## Mus musculus Klk1b3 (Kallikrein 1-related peptidase b3)

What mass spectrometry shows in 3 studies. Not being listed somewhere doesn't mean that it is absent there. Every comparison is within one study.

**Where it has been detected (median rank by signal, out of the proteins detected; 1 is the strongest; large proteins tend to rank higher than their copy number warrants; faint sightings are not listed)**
submandibular gland: rank 24 of 3600 (1 study)
oral lavage: rank 62 of 200 (1 study)
saliva: rank 280 of 2700 (1 study)